## Streptomyces coelicolor nuoH (NADH-quinone oxidoreductase subunit H)

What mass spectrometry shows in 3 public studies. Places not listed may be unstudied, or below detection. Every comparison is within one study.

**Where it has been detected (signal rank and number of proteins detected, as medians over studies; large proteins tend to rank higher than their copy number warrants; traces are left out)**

  cultured cells  rank 1200 of 2100 (3 studies, 980 to 1500)

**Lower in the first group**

  strain 2H1A vs wild type — Streptomyces coelicolor colonies grown on SFM agar — 1.6-fold (n=3)
  strain 2H1I vs wild type — Streptomyces coelicolor colonies grown on SFM agar — 3-fold (n=3)
  strain 8H1B vs wild type — Streptomyces coelicolor colonies grown on SFM agar — 1.6-fold (n=3)
  strain 9H1A vs wild type — Streptomyces coelicolor colonies grown on SFM agar — 3-fold (n=3)
  strain 9H1B vs wild type — Streptomyces coelicolor colonies grown on SFM agar — 1.7-fold (n=3)